Cyp3a41a, Cytochrome P450 3A41 in Mus musculus

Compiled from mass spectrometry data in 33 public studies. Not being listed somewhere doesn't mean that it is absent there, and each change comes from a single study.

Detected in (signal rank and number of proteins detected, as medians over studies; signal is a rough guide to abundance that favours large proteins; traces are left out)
* liver; #990 of 4900 (29 studies, middle half 580 to 1700)

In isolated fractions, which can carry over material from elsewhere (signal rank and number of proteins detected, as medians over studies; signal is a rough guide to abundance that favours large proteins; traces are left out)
* liver, cytoplasm; #410 of 6600 (1 study)

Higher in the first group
* liver of BALB/c nude mice | SEKI melanoma xenograft cachexia vs tumour-free controls, males | 1.3× (n=2)

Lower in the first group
* liver of mice | HPRT1 DsiRNA lipid nanoparticles vs no lipid nanoparticles, LDLR knockout | 2.5× (n=3)
* livers of adult female mice after 24 h fasting | hepatocyte Tsc1 knockout with RagA GTP vs wild type | 6.6× (n=4)

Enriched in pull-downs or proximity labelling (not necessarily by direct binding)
* streptavidin enrichments from pieces of mouse liver incubated with clickable probes | probe 3aa-labelled enrichment vs no-probe control | 2.1× (n=6)
* benzonase-treated chromatin immunoprecipitates from formaldehyde-crosslinked liver of C57BL/6N mice | BMAL1 pull-down vs IgG control, with benzonase | quantified only in BMAL1 (n=4)

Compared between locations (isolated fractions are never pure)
* Mus musculus membranes | lung vs liver | quantified only in Liver untreated (n=3)
* Mus musculus nuclear extract | lung vs liver, ZT10 | quantified only in Liver ZT10 (n=3)